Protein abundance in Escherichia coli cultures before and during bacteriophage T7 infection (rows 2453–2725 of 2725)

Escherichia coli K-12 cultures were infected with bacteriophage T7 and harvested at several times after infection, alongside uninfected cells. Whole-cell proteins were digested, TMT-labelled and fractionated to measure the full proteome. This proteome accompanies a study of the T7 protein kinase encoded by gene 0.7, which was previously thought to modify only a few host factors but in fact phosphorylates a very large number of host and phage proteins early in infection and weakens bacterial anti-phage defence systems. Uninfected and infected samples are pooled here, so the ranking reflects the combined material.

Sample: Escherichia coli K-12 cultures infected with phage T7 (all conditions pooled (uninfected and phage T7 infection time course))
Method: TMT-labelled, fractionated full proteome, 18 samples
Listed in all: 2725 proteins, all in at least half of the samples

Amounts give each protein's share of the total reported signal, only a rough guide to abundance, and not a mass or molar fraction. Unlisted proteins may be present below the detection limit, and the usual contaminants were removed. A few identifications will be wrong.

| rank | gene | accession | protein | abundance (ppm) |
| --- | --- | --- | --- | --- |
| 2453 | flgC | P0ABX2 | Flagellar basal-body rod protein FlgC | 3.5 |
| 2454 | kup | P63183 | Low affinity potassium transport system protein Kup | 3.5 |
| 2455 | sdhD | P0AC44 | Succinate dehydrogenase hydrophobic membrane anchor subunit | 3.5 |
| 2456 | nadB | P10902 | L-aspartate oxidase | 3.5 |
| 2457 | yejF | P33916 | Uncharacterized ABC transporter ATP-binding protein YejF | 3.5 |
| 2458 | alkA | P04395 | DNA-3-methyladenine glycosylase 2 | 3.5 |
| 2459 | yfbL | P76482 | Uncharacterized protein YfbL | 3.5 |
| 2460 | pbpC | P76577 | Penicillin-binding protein 1C | 3.5 |
| 2461 | focA | P0AC23 | Formate channel FocA | 3.5 |
| 2462 | yohD | P33366 | Inner membrane protein YohD | 3.5 |
| 2463 | yraN | P45465 | UPF0102 protein YraN | 3.5 |
| 2464 | glpG | P09391 | Rhomboid protease GlpG | 3.4 |
| 2465 | yjfN | P0AF82 | Uncharacterized protein YjfN | 3.4 |
| 2466 | yddE | P37757 | Uncharacterized isomerase YddE | 3.4 |
| 2467 | ygfI | P52044 | Uncharacterized HTH-type transcriptional regulator YgfI | 3.4 |
| 2468 | ypdA | P0AA93 | Sensor histidine kinase YpdA | 3.4 |
| 2469 | nuoN | P0AFF0 | NADH-quinone oxidoreductase subunit N | 3.4 |
| 2470 | fimC | P31697 | Chaperone protein FimC | 3.4 |
| 2471 | dcuA | P0ABN5 | C4-dicarboxylate transporter DcuA | 3.4 |
| 2472 | yahG | P77221 | Uncharacterized protein YahG | 3.4 |
| 2473 | sufE | P76194 | Cysteine desulfuration protein SufE | 3.4 |
| 2474 | arpA | P23325 | Ankyrin repeat protein A | 3.3 |
| 2475 | yjhP | P39367 | Uncharacterized protein YjhP | 3.3 |
| 2476 | kbaY | P0AB74 | D-tagatose-1,6-bisphosphate aldolase subunit KbaY | 3.3 |
| 2477 | dppB | P0AEF8 | Dipeptide transport system permease protein DppB | 3.3 |
| 2478 | alsK | P32718 | D-allose kinase | 3.3 |
| 2479 | yehR | P33354 | Uncharacterized lipoprotein YehR | 3.3 |
| 2480 | cspI | P0A986 | Cold shock-like protein CspI | 3.3 |
| 2481 | mnaT | P76112 | L-amino acid N-acyltransferase MnaT | 3.3 |
| 2482 | yneJ | P77309 | Uncharacterized HTH-type transcriptional regulator YneJ | 3.3 |
| 2483 | rspB | P38105 | Starvation-sensing protein RspB | 3.3 |
| 2484 | soxS | P0A9E2 | Regulatory protein SoxS | 3.3 |
| 2485 | cysD | P21156 | Sulfate adenylyltransferase subunit 2 | 3.3 |
| 2486 | yffL | P76543 | Uncharacterized protein YffL | 3.2 |
| 2487 | yafO | Q47157 | mRNA interferase toxin YafO | 3.2 |
| 2488 | yfdQ | P76513 | Uncharacterized protein YfdQ | 3.2 |
| 2489 | ymfI | P75972 | Uncharacterized protein YmfI | 3.2 |
| 2490 | agaS | P42907 | Putative D-galactosamine-6-phosphate deaminase AgaS | 3.2 |
| 2491 | nhoA | P77567 | Arylamine N-acetyltransferase | 3.1 |
| 2492 | dgkA | P0ABN1 | Diacylglycerol kinase | 3.1 |
| 2493 | yafN | Q47156 | Antitoxin YafN | 3.1 |
| 2494 | ychO | P39165 | Uncharacterized protein YchO | 3.1 |
| 2495 | cheZ | P0A9H9 | Protein phosphatase CheZ | 3 |
| 2496 | apaG | P62672 | Protein ApaG | 3 |
| 2497 | yidZ | P31463 | HTH-type transcriptional regulator YidZ | 3 |
| 2498 | yghD | Q46832 | Putative type II secretion system M-type protein YghD | 3 |
| 2499 | mepS | P0AFV4 | Murein DD-endopeptidase MepS/Murein LD-carboxypeptidase | 3 |
| 2500 | chbR | P17410 | HTH-type transcriptional regulator ChbR | 3 |
| 2501 | narI | P11350 | Respiratory nitrate reductase 1 gamma chain | 3 |
| 2502 | yhgN | P67143 | UPF0056 inner membrane protein YhgN | 2.9 |
| 2503 | yegS | P76407 | Lipid kinase YegS | 2.9 |
| 2504 | ydgD | P76176 | Uncharacterized serine protease YdgD | 2.9 |
| 2505 | ybhR | P0AFP9 | Probable multidrug ABC transporter permease YbhR | 2.9 |
| 2506 | cobS | P36561 | Adenosylcobinamide-GDP ribazoletransferase | 2.8 |
| 2507 | ydjI | P77704 | Uncharacterized protein YdjI | 2.8 |
| 2508 | tam | P76145 | Trans-aconitate 2-methyltransferase | 2.8 |
| 2509 | caiA | P60584 | Crotonobetainyl-CoA reductase | 2.8 |
| 2510 | yraR | P45469 | Putative NAD(P)-binding protein YraR | 2.8 |
| 2511 | alkB | P05050 | Alpha-ketoglutarate-dependent dioxygenase AlkB | 2.7 |
| 2512 | tatC | P69423 | Sec-independent protein translocase protein TatC | 2.7 |
| 2513 | yqeG | P63340 | Inner membrane transport protein YqeG | 2.7 |
| 2514 | metI | P31547 | D-methionine transport system permease protein MetI | 2.7 |
| 2515 | glpE | P0A6V5 | Thiosulfate sulfurtransferase GlpE | 2.7 |
| 2516 | ygfF | P52037 | Uncharacterized oxidoreductase YgfF | 2.7 |
| 2517 | psiF | P0AFM4 | Phosphate starvation-inducible protein PsiF | 2.7 |
| 2518 | potG | P31134 | Putrescine transport ATP-binding protein PotG | 2.7 |
| 2519 | aroM | P0AE28 | Protein AroM | 2.6 |
| 2520 | scpA | P27253 | Methylmalonyl-CoA mutase | 2.6 |
| 2521 | wza | P0A930 | Putative polysaccharide export protein Wza | 2.6 |
| 2522 | ynaE | P76073 | Uncharacterized protein YnaE | 2.6 |
| 2523 | pflD | P32674 | Probable dehydratase PflD | 2.6 |
| 2524 | gadA | P69908 | Glutamate decarboxylase alpha | 2.6 |
| 2525 | thpR | P37025 | RNA 2',3'-cyclic phosphodiesterase | 2.6 |
| 2526 | yeaH | P76235 | UPF0229 protein YeaH | 2.6 |
| 2527 | rseC | P46187 | Protein RseC | 2.6 |
| 2528 | fecI | P23484 | Ferric citrate uptake sigma factor FecI | 2.6 |
| 2529 | ycgX | P75988 | Uncharacterized protein YcgX | 2.5 |
| 2530 | fadM | P77712 | Long-chain acyl-CoA thioesterase FadM | 2.5 |
| 2531 | ymcF | P0DPC8 | Protein YmcF | 2.5 |
| 2532 | fliZ | P52627 | Regulator of sigma S factor FliZ | 2.5 |
| 2533 | glxK | P77364 | Glycerate 3-kinase | 2.5 |
| 2534 | rhsA | P16916 | Protein RhsA | 2.5 |
| 2535 | fliI | P52612 | Flagellum-specific ATP synthase | 2.5 |
| 2536 | cobU | P0AE76 | Bifunctional adenosylcobalamin biosynthesis protein CobU | 2.5 |
| 2537 | rfbX | P37746 | Putative O-antigen transporter | 2.5 |
| 2538 | aegA | P37127 | Putative oxidoreductase AegA | 2.5 |
| 2539 | pgrR | P77333 | HTH-type transcriptional regulator PgrR | 2.5 |
| 2540 | fsaB | P32669 | Fructose-6-phosphate aldolase 2 | 2.5 |
| 2541 | dgcN | P46139 | Diguanylate cyclase DgcN | 2.4 |
| 2542 | astA | P0AE37 | Arginine N-succinyltransferase | 2.4 |
| 2543 | mqsR | Q46865 | mRNA interferase toxin MqsR | 2.4 |
| 2544 | mraY | P0A6W3 | Phospho-N-acetylmuramoyl-pentapeptide-transferase | 2.4 |
| 2545 | pdeC | P32701 | Probable cyclic di-GMP phosphodiesterase PdeC | 2.4 |
| 2546 | frlB | P0AC00 | Fructoselysine 6-phosphate deglycase | 2.4 |
| 2547 | thiK | P75948 | Thiamine kinase | 2.4 |
| 2548 | kefF | P0A754 | Glutathione-regulated potassium-efflux system ancillary protein KefF | 2.3 |
| 2549 | xdhD | Q46814 | Probable hypoxanthine oxidase XdhD | 2.3 |
| 2550 | nimT | P76242 | 2-nitroimidazole transporter | 2.3 |
| 2551 | napC | P0ABL5 | Cytochrome c-type protein NapC | 2.3 |
| 2552 | cheY | P0AE67 | Chemotaxis protein CheY | 2.3 |
| 2553 | yfbV | P0A8D9 | UPF0208 membrane protein YfbV | 2.3 |
| 2554 | yihT | P32141 | Sulfofructosephosphate aldolase | 2.3 |
| 2555 | ydiO | P0A9U8 | Probable acyl-CoA dehydrogenase YdiO | 2.3 |
| 2556 | dinB | Q47155 | DNA polymerase IV | 2.3 |
| 2557 | treF | P62601 | Cytoplasmic trehalase | 2.3 |
| 2558 | sbmC | P33012 | DNA gyrase inhibitor | 2.3 |
| 2559 | yadS | P0AFP0 | UPF0126 inner membrane protein YadS | 2.3 |
| 2560 | yobB | P76280 | Uncharacterized protein YobB | 2.3 |
| 2561 | lhr | P30015 | Lhr helicase/uracil glycosylase | 2.3 |
| 2562 | fimE | P0ADH7 | Type 1 fimbriae regulatory protein FimE | 2.2 |
| 2563 | sapB | P0AGH3 | Putrescine export system permease protein SapB | 2.2 |
| 2564 | sotB | P31122 | Sugar efflux transporter | 2.2 |
| 2565 | aceK | P11071 | Isocitrate dehydrogenase kinase/phosphatase | 2.2 |
| 2566 | drpB | P76334 | Cell division protein DrpB | 2.1 |
| 2567 | dgcZ | P31129 | Diguanylate cyclase DgcZ | 2.1 |
| 2568 | puuA | P78061 | Gamma-glutamylputrescine synthetase PuuA | 2.1 |
| 2569 | dmsB | P18776 | Anaerobic dimethyl sulfoxide reductase chain B | 2.1 |
| 2570 | flgG | P0ABX5 | Flagellar basal-body rod protein FlgG | 2.1 |
| 2571 | folK | P26281 | 2-amino-4-hydroxy-6-hydroxymethyldihydropteridine pyrophosphokinase | 2.1 |
| 2572 | cvrA | P76007 | K(+)/H(+) antiporter NhaP2 | 2 |
| 2573 | yecN | P64515 | Inner membrane protein YecN | 2 |
| 2574 | ccmC | P0ABM1 | Heme exporter protein C | 2 |
| 2575 | yhbQ | P45472 | UPF0213 protein YhbQ | 2 |
| 2576 | sgbH | P37678 | 3-keto-L-gulonate-6-phosphate decarboxylase SgbH | 1.9 |
| 2577 | recE | P15032 | Exodeoxyribonuclease 8 | 1.9 |
| 2578 | ddpX | P77790 | D-alanyl-D-alanine dipeptidase | 1.9 |
| 2579 | ugpC | P10907 | sn-glycerol-3-phosphate import ATP-binding protein UgpC | 1.9 |
| 2580 | ydhV | P76192 | Uncharacterized oxidoreductase YdhV | 1.9 |
| 2581 | frc | P69902 | Formyl-CoA:oxalate CoA-transferase | 1.9 |
| 2582 | garL | P23522 | 5-keto-4-deoxy-D-glucarate aldolase | 1.9 |
| 2583 | yjhI | P39360 | Uncharacterized HTH-type transcriptional regulator YjhI | 1.9 |
| 2584 | ygaV | P77295 | HTH-type transcriptional regulator YgaV | 1.9 |
| 2585 | puuB | P37906 | Gamma-glutamylputrescine oxidoreductase | 1.9 |
| 2586 | gntT | P39835 | High-affinity gluconate transporter | 1.9 |
| 2587 | caiC | P31552 | Crotonobetaine/carnitine--CoA ligase | 1.9 |
| 2588 | yghF | Q46834 | Putative type II secretion system C-type protein YghF | 1.8 |
| 2589 | hcaD | P77650 | 3-phenylpropionate/cinnamic acid dioxygenase ferredoxin--NAD(+) reductase component | 1.8 |
| 2590 | crfC | P0DM85 | Clamp-binding protein CrfC | 1.8 |
| 2591 | yafS | P75672 | Uncharacterized protein YafS | 1.8 |
| 2592 | lgoR | P39399 | Probable HTH-type transcriptional regulator LgoR | 1.8 |
| 2593 | fixB | P31574 | Protein FixB | 1.7 |
| 2594 | cbrC | P31469 | UPF0167 protein CbrC | 1.7 |
| 2595 | fic | P20605 | Probable protein adenylyltransferase Fic | 1.7 |
| 2596 | cycA | P0AAE0 | D-serine/D-alanine/glycine transporter | 1.7 |
| 2597 | cyoC | P0ABJ3 | Cytochrome bo(3) ubiquinol oxidase subunit 3 | 1.7 |
| 2598 | ygiL | P39834 | Uncharacterized fimbrial-like protein YgiL | 1.7 |
| 2599 | feaB | P80668 | Phenylacetaldehyde dehydrogenase | 1.7 |
| 2600 | mocA | Q46810 | Molybdenum cofactor cytidylyltransferase | 1.7 |
| 2601 | astB | P76216 | N-succinylarginine dihydrolase | 1.7 |
| 2602 | kefG | P0A756 | Glutathione-regulated potassium-efflux system ancillary protein KefG | 1.7 |
| 2603 | pstC | P0AGH8 | Phosphate transport system permease protein PstC | 1.7 |
| 2604 | clsC | P75919 | Cardiolipin synthase C | 1.6 |
| 2605 | frwD | P32676 | PTS system fructose-like EIIB component 3 | 1.6 |
| 2606 | fecD | P15029 | Fe(3+) dicitrate transport system permease protein FecD | 1.6 |
| 2607 | murP | P77272 | PTS system N-acetylmuramic acid-specific EIIBC component | 1.6 |
| 2608 | ybgA | P24252 | Uncharacterized protein YbgA | 1.6 |
| 2609 | rclR | P77379 | RCS-specific HTH-type transcriptional activator RclR | 1.6 |
| 2610 | ubiV | P45475 | Ubiquinone biosynthesis protein UbiV | 1.6 |
| 2611 | hscC | P77319 | Chaperone protein HscC | 1.6 |
| 2612 | punC | P37597 | Purine nucleoside transporter | 1.6 |
| 2613 | ubiU | P45527 | Ubiquinone biosynthesis protein UbiU | 1.5 |
| 2614 | mdtB | P76398 | Multidrug resistance protein MdtB | 1.5 |
| 2615 | aes | P23872 | Acetyl esterase | 1.5 |
| 2616 | yqiD | P0DPP7 | Protein YqiD | 1.5 |
| 2617 | lptM | P0ADN6 | LPS-assembly lipoprotein LptM | 1.5 |
| 2618 | ygfM | P64557 | Uncharacterized protein YgfM | 1.5 |
| 2619 | ampE | P0AE14 | Protein AmpE | 1.4 |
| 2620 | pheP | P24207 | Phenylalanine-specific permease | 1.4 |
| 2621 | yidP | P31453 | Uncharacterized HTH-type transcriptional regulator YidP | 1.4 |
| 2622 | yjiT | P39391 | Protein YjiT | 1.4 |
| 2623 | ftsW | P0ABG4 | Probable peptidoglycan glycosyltransferase FtsW | 1.4 |
| 2624 | arnA | P77398 | Bifunctional polymyxin resistance protein ArnA | 1.4 |
| 2625 | frvX | P32153 | Putative aminopeptidase FrvX | 1.4 |
| 2626 | acrE | P24180 | Multidrug export protein AcrE | 1.4 |
| 2627 | hycE | P16431 | Formate hydrogenlyase subunit 5 | 1.4 |
| 2628 | sbmA | P0AFY6 | Peptide antibiotic transporter SbmA | 1.4 |
| 2629 | ybaP | P77301 | Uncharacterized protein YbaP | 1.4 |
| 2630 | acrD | P24177 | Probable aminoglycoside efflux pump | 1.4 |
| 2631 | hisQ | P52094 | Histidine/lysine/arginine/ornithine transport system permease protein HisQ | 1.4 |
| 2632 | wzc | P76387 | Tyrosine-protein kinase wzc | 1.4 |
| 2633 | yodC | P64517 | Uncharacterized protein YodC | 1.3 |
| 2634 | mdtC | P76399 | Multidrug resistance protein MdtC | 1.3 |
| 2635 | yejE | P33915 | Inner membrane ABC transporter permease protein YejE | 1.3 |
| 2636 | narY | P19318 | Respiratory nitrate reductase 2 beta chain | 1.3 |
| 2637 | adhP | P39451 | Alcohol dehydrogenase, propanol-preferring | 1.3 |
| 2638 | hcr | P75824 | NADH oxidoreductase HCR | 1.3 |
| 2639 | ynaI | P0AEB5 | Low conductance mechanosensitive channel YnaI | 1.3 |
| 2640 | xapR | P23841 | HTH-type transcriptional regulator XapR | 1.3 |
| 2641 | frlC | P45541 | Fructoselysine 3-epimerase | 1.3 |
| 2642 | ada | P06134 | Bifunctional transcriptional activator/DNA repair enzyme Ada | 1.3 |
| 2643 | sgbU | P37679 | Putative L-ribulose-5-phosphate 3-epimerase SgbU | 1.3 |
| 2644 | oxc | P0AFI0 | Oxalyl-CoA decarboxylase | 1.3 |
| 2645 | menH | P37355 | 2-succinyl-6-hydroxy-2,4-cyclohexadiene-1-carboxylate synthase | 1.2 |
| 2646 | torZ | P46923 | Trimethylamine-N-oxide reductase 2 | 1.2 |
| 2647 | mgtA | P0ABB8 | Magnesium-transporting ATPase, P-type 1 | 1.2 |
| 2648 | yfbS | P0AFU2 | Uncharacterized transporter YfbS | 1.2 |
| 2649 | flgJ | P75942 | Peptidoglycan hydrolase FlgJ | 1.2 |
| 2650 | hybE | P0AAN1 | Hydrogenase-2 operon protein HybE | 1.2 |
| 2651 | phoH | P0A9K1 | Protein PhoH | 1.2 |
| 2652 | nanS | P39370 | Probable 9-O-acetyl-N-acetylneuraminic acid deacetylase | 1.2 |
| 2653 | ygcN | Q46904 | Probable electron transfer flavoprotein-quinone oxidoreductase YgcN | 1.2 |
| 2654 | ycjY | P76049 | Uncharacterized protein YcjY | 1.1 |
| 2655 | kefC | P03819 | Glutathione-regulated potassium-efflux system protein KefC | 1.1 |
| 2656 | gadX | P37639 | HTH-type transcriptional regulator GadX | 1.1 |
| 2657 | ymgA | P75992 | Probable two-component-system connector protein YmgA | 1.1 |
| 2658 | gsiC | P75798 | Glutathione transport system permease protein GsiC | 1.1 |
| 2659 | brnQ | P0AD99 | Branched-chain amino acid permease BrnQ | 1.1 |
| 2660 | yfeK | Q47702 | Uncharacterized protein YfeK | 1.1 |
| 2661 | hcp | P75825 | Hydroxylamine reductase | 1.1 |
| 2662 | yfgG | P64545 | Protein YfgG | 1.1 |
| 2663 | yciX | P58094 | Uncharacterized protein YciX | 1.1 |
| 2664 | otnI | Q46891 | 2-oxo-tetronate isomerase | 1.1 |
| 2665 | 4.2 | P03783 | Protein 4.2 | 1.1 |
| 2666 | ydeM | P76134 | Anaerobic sulfatase-maturating enzyme homolog YdeM | 1 |
| 2667 | fecR | P23485 | Ferric citrate uptake sigma factor regulator FecR | 1 |
| 2668 | sxy | P75869 | Protein Sxy | 1 |
| 2669 | flhE | P76297 | Flagellar protein FlhE | 1 |
| 2670 | ycgB | P29013 | Uncharacterized protein YcgB | 0.97 |
| 2671 | codB | P0AA82 | Cytosine permease | 0.96 |
| 2672 | ynjA | P76222 | Uncharacterized protein YnjA | 0.93 |
| 2673 | yfjT | P52135 | Uncharacterized protein YfjT | 0.91 |
| 2674 | paaH | P76083 | 3-hydroxyadipyl-CoA dehydrogenase | 0.91 |
| 2675 | tsr | P02942 | Methyl-accepting chemotaxis protein I | 0.9 |
| 2676 | ynfC | P67553 | UPF0257 lipoprotein YnfC | 0.88 |
| 2677 | allB | P77671 | Allantoinase | 0.88 |
| 2678 | ybcM | P77634 | Uncharacterized HTH-type transcriptional regulator YbcM | 0.84 |
| 2679 | fliS | P26608 | Flagellar secretion chaperone FliS | 0.83 |
| 2680 | yahD | P77736 | Putative ankyrin repeat protein YahD | 0.81 |
| 2681 | chpB | P33647 | Endoribonuclease toxin ChpB | 0.81 |
| 2682 | allC | P77425 | Allantoate amidohydrolase | 0.81 |
| 2683 | ysaA | P56256 | Putative electron transport protein YsaA | 0.79 |
| 2684 | rhtB | P0AG34 | Homoserine/homoserine lactone efflux protein | 0.78 |
| 2685 | arfB | P40711 | Peptidyl-tRNA hydrolase ArfB | 0.76 |
| 2686 | atoS | Q06067 | Signal transduction histidine-protein kinase AtoS | 0.74 |
| 2687 | yagN | P71297 | Uncharacterized protein YagN | 0.72 |
| 2688 | waaL | P27243 | O-antigen ligase | 0.72 |
| 2689 | puuD | P76038 | Gamma-glutamyl-gamma-aminobutyrate hydrolase PuuD | 0.69 |
| 2690 | dicC | P06965 | Repressor protein of division inhibition gene dicB | 0.69 |
| 2691 | allG | P77129 | Oxamate carbamoyltransferase subunit AllG | 0.67 |
| 2692 | yejB | P0AFU0 | Inner membrane ABC transporter permease protein YejB | 0.67 |
| 2693 | yeaW | P0ABR7 | Carnitine monooxygenase oxygenase subunit | 0.66 |
| 2694 | yaaW | P75617 | UPF0174 protein YaaW | 0.65 |
| 2695 | yjiV | P39393 | Putative uncharacterized protein YjiV | 0.64 |
| 2696 | rayT | Q47152 | REP-associated tyrosine transposase | 0.63 |
| 2697 | thiG | P30139 | Thiazole synthase | 0.63 |
| 2698 | cobC | P52086 | Adenosylcobalamin/alpha-ribazole phosphatase | 0.62 |
| 2699 | alsE | P32719 | D-allulose-6-phosphate 3-epimerase | 0.62 |
| 2700 | ybeF | P30979 | Uncharacterized HTH-type transcriptional regulator YbeF | 0.6 |
| 2701 | ybdK | P77213 | Putative glutamate--cysteine ligase 2 | 0.58 |
| 2702 | arnC | P77757 | Undecaprenyl-phosphate 4-deoxy-4-formamido-L-arabinose transferase | 0.58 |
| 2703 | yfgI | P76573 | Uncharacterized protein YfgI | 0.58 |
| 2704 | ykfC | Q47688 | Protein YkfC | 0.57 |
| 2705 | tyrP | P0AAD4 | Tyrosine-specific transport system | 0.55 |
| 2706 | flhC | P0ABY7 | Flagellar transcriptional regulator FlhC | 0.54 |
| 2707 | yeiI | P33020 | Uncharacterized sugar kinase YeiI | 0.54 |
| 2708 | abpA | P52127 | Anti-bacteriophage protein A | 0.52 |
| 2709 | manC | P24174 | Mannose-1-phosphate guanylyltransferase | 0.49 |
| 2710 | yggR | P52052 | Uncharacterized protein YggR | 0.49 |
| 2711 | ybhJ | P75764 | Uncharacterized protein YbhJ | 0.48 |
| 2712 | alsA | P32721 | D-allose import ATP-binding protein AlsA | 0.48 |
| 2713 | gcl | P0AEP7 | Glyoxylate carboligase | 0.47 |
| 2714 | yiaO | P37676 | 2,3-diketo-L-gulonate-binding periplasmic protein YiaO | 0.47 |
| 2715 | dgcM | P77302 | Diguanylate cyclase DgcM | 0.45 |
| 2716 | lysA | P00861 | Diaminopimelate decarboxylase | 0.42 |
| 2717 | ccmA | P33931 | Cytochrome c biogenesis ATP-binding export protein CcmA | 0.42 |
| 2718 | allD | P77555 | Ureidoglycolate dehydrogenase (NAD(+)) | 0.4 |
| 2719 | abgA | P77357 | p-aminobenzoyl-glutamate hydrolase subunit A | 0.38 |
| 2720 | ybdD | P0AAS9 | Uncharacterized protein YbdD | 0.37 |
| 2721 | adeP | P31466 | Adenine permease AdeP | 0.31 |
| 2722 | fryA | P77439 | Multiphosphoryl transfer protein 1 | 0.28 |
| 2723 | yeaX | P76254 | Carnitine monooxygenase reductase subunit | 0.28 |
| 2724 | rpnC | P31665 | Recombination-promoting nuclease RpnC | 0.25 |
| 2725 | nikB | P33591 | Nickel transport system permease protein NikB | 0.19 |